# Danio rerio FAS-associated factor 1 isoform X1 (faf1) [B0UXY9]

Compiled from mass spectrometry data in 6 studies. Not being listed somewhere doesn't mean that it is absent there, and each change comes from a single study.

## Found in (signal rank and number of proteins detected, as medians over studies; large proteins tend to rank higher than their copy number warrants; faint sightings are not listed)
* sperm — #850 of 4700 (1 study)
* embryo — #1400 of 3800 (1 study)
* PAC2 cells — #2100 of 6400 (1 study)
* larval trunk — #2000 of 5700 (1 study)
* atrium — #2400 of 5300 (1 study)
* ventricle — #2400 of 5000 (1 study)
* liver — #2800 of 5200 (1 study)